trpF N-(5'-phosphoribosyl)anthranilate isomerase, Pseudomonas aeruginosa

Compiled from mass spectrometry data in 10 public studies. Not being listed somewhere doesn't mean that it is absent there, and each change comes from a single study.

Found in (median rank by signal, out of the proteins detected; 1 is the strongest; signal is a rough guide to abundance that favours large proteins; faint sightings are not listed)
- pellicle biofilm [rank 740 of 1800 (1 study)]
- cultured cells (Pseudomonas aeruginosa with Pseudomonas phage WCHPA-P1) [rank 1600 of 3400 (1 study)]
- cultured cells [rank 1700 of 3000 (9 studies, middle half 1200 to 2100)]
- cultured cells (Pseudomonas aeruginosa with Pseudomonas phage phiKZ) [rank 2100 of 3300 (1 study)]